Title: Polar metabolites in Caenorhabditis elegans L1 larvae overexpressing the SR protein RSP-6

C. elegans L1 larvae carrying a transgene that overexpresses RSP-6 were grown on bacteria expressing an empty RNAi vector, then fed for 4 hours before whole-animal extraction. RSP-6 is a serine/arginine-rich splicing factor related to human SRSF3 and SRSF7, which mTORC1 is thought to activate to shape alternative mRNA splicing. Polar metabolites were measured by hydrophilic interaction chromatography with negative-mode mass spectrometry against a standards library.

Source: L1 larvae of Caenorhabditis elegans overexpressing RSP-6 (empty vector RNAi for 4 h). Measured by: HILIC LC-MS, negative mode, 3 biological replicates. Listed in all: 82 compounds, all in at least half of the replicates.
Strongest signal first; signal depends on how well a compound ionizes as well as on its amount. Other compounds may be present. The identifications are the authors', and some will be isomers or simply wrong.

rank	metabolite
1	Uric acid
2	Pyruvic acid
3	Pyroglutamic acid
4	Pantothenic acid
5	Mevalonolactone
6	Leucine
7	Phenylalanine
8	3-Hydroxybutyric acid
9	Isoleucine
10	Xanthine
11	Glutamic acid
12	Alanine
13	4-Oxoproline
14	4-Hydroxyphenyllactic acid
15	3-Phenyllactic acid
16	Phenylpyruvic acid
17	Valine
18	Tyrosine
19	Hypoxanthine
20	Glycerol
21	Glutamine
22	Hexosamine
23	N-Acetylmethionine
24	Adenine
25	N-Acetylserine
26	Aspartic acid
27	Threonine
28	Guanine
29	Allantoin
30	Proline
31	Methionine
32	N-Formylmethionine
33	Gluconic acid
34	Glycerol 3-phosphate
35	Orotic acid
36	Alanyl-glutamine
37	Serine
38	Asparagine
39	N-Acetylglutamine
40	N-Acetylglycine
41	Indole-3-lactic acid
42	Malic acid
43	3-Ureidopropionic acid
44	Inosine
45	Lumazine
46	Kynurenine
47	Formiminoglutamic acid
48	Guanosine
49	Glyceric acid
50	Galactitol
51	Phosphocholine
52	Dihydroorotic acid
53	Glutamyl-alanine
54	Fumaric acid
55	Deoxycytidine
56	Riboflavin
57	Uridine
58	Taurine
59	Adenosine
60	N-Formylglycine
61	N-Acetylglutamic acid
62	Phosphoethanolamine
63	N-Acetylasparagine
64	Cytidine
65	2-Aminoadipic acid
66	N-Acetyllysine
67	2-Oxoglutaric acid
68	1-Methylhistidine
69	N-Acetylaspartic acid
70	Deoxyguanosine
71	Ornithine
72	Ophthalmic acid
73	Hypotaurine
74	Glutamyl-serine
75	3-Nitrotyrosine
76	Malonic acid
77	Phosphoserine
78	Glucuronic acid
79	Citrulline
80	Ribose 5-phosphate
81	2-Phosphoglyceric acid or 3-Phosphoglyceric acid
82	Oxalic acid

Uric acid heads the list, with pyruvate, pyroglutamate, pantothenate and the branched-chain and aromatic amino acids close behind. Ionization efficiency differs between compounds, so the ordering reflects detector response as much as abundance.